**SAUSA300_2097 (NAD(P)-binding domain-containing protein), Staphylococcus aureus [A0A0H2XJE5]**

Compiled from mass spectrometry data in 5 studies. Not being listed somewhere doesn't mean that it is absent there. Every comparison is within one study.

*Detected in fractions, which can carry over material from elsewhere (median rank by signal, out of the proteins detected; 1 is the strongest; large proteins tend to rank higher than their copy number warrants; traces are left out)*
  cultured cells, culture medium  #350 of 1400 (1 study)

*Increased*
  Staphylococcus aureus USA300 JE2 transposon mutants grown overnight in Todd Hewitt broth | Stk1 (pknB) disruption vs control sdrE disruption | 1.8-fold (n=4)
  cells of Staphylococcus aureus USA300 LAC grown in TSB | 6 h vs 3 h of growth | 1.5-fold (n=4)
  cells of Staphylococcus aureus USA300 LAC grown in TSB | 16 h vs 3 h of growth | 2.5-fold (n=4)
  secreted proteins from Staphylococcus aureus USA300 LAC cultures grown in TSB | 6 h vs 3 h of growth | 1.6-fold (n=4)
  secreted proteins from Staphylococcus aureus USA300 LAC cultures grown in TSB | 16 h vs 3 h of growth | 4.3-fold (n=4)

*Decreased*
  secreted proteins (TCA-precipitated culture supernatant) of Staphylococcus aureus USA300 LAC grown in TSB for 15 h | xdrA mutant vs wild type, stationary phase (15 h) | 1.8-fold (n=3)
  Staphylococcus aureus USA300 LAC wild-type cells grown in TSB | 500 µM 2,2-dipyridyl (6 h) vs untreated | 1.6-fold (n=3)
  Staphylococcus aureus USA300 Lac (JE2) cells | 6 µM L15 (5 h) vs DMSO | 2.7-fold (n=4)